## GET2 – Golgi to ER traffic protein 2 in Candida albicans

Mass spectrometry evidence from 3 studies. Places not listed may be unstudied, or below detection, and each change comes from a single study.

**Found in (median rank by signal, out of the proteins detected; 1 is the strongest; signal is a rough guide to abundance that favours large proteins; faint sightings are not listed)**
* cultured cells: #1900 of 3800 (2 studies, 1900 to 2000)
* bone marrow-derived macrophages (Mus musculus with Candida albicans): #6200 of 9300 (1 study)

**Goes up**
* Lee medium vs YNB minimal medium [Candida albicans SC5314 cells]: 2.3-fold (n=4)